**DJ-1 knockout versus wild-type mouse cerebral hemispheres: GC-MS metabolites**

Cerebral hemispheres from 4-month-old DJ-1 (PARK7) knockout and wild-type C57BL/6 mice of both sexes were profiled by gas chromatography–mass spectrometry. DJ-1 is a redox-sensitive protein whose loss causes a rare recessive form of Parkinson's disease. Knockout mice do not show neurodegeneration, so changes in them may reflect direct effects of DJ-1 loss. The study links DJ-1 loss to hexokinase 1 moving away from mitochondria, which could divert glucose into the polyol pathway.

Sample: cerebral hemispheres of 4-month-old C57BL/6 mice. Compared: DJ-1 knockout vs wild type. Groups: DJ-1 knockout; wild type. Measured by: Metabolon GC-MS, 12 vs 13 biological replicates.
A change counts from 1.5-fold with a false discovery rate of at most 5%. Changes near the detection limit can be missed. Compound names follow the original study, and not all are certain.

Of 74 compounds tested, 1 was higher and none lower in “DJ-1 knockout” than in “wild type”.

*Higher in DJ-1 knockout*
* 1,5-Anhydroglucitol | 1.7-fold

1,5-Anhydroglucitol is higher in the knockout brains. It is a glucose analogue obtained mostly from the diet and related to the polyols, so the rise fits a shift of glucose handling toward the polyol pathway. It is a single compound, so it does not by itself show that the pathway as a whole is activated.